## Tubulin beta-2A chain (TUBB2B), Sus scrofa

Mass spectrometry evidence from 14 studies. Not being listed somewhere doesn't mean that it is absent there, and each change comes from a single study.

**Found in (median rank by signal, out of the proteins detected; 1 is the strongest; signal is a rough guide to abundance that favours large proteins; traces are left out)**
- proximal colon [no. 31 of 3500 (1 study)]
- distal colon [no. 31 of 3200 (1 study)]
- cerebral cortex [no. 43 of 4600 (1 study)]
- duodenum [no. 41 of 3500 (1 study)]
- cecum [no. 42 of 3500 (1 study)]
- caudate nucleus [no. 53 of 5100 (1 study)]
- stomach pylorus [no. 64 of 3000 (1 study)]
- stomach fundus [no. 60 of 2400 (1 study)]
- jejunum [no. 74 of 3500 (1 study)]
- ileum [no. 82 of 3300 (1 study)]
- small intestine submucosa [no. 230 of 1300 (1 study)]
- pancreatic ductal organoids [no. 650 of 8300 (1 study)]
- pancreas [no. 720 of 6500 (2 studies, 590 to 850)]
- longissimus dorsi muscle [no. 910 of 5100 (1 study)]
- right atrium [no. 940 of 5200 (1 study)]
- left ventricle [no. 950 of 5000 (1 study)]
- left atrium [no. 1100 of 5200 (1 study)]
- right ventricle [no. 1100 of 5000 (1 study)]
- lung lower lobe [no. 890 of 3200 (1 study)]
- lung [no. 850 of 2400 (1 study)]
- lung upper lobe [no. 960 of 2900 (1 study)]
- peripheral blood mononuclear cells [no. 1000 of 2800 (1 study)]
- heart [no. 730 of 1400 (1 study)]
- airway leukocytes [no. 1100 of 2400 (1 study)]
- heart left ventricle [no. 1400 of 3500 (1 study)]
- granulosa cells [no. 1500 of 4300 (1 study)]
- vocal fold [no. 1000 of 1600 (1 study)]

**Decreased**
- 6 months vs 0 months old, large-body Lijiang pigs — longissimus dorsi muscle of large-body Lijiang pigs — 8.3x (n=3)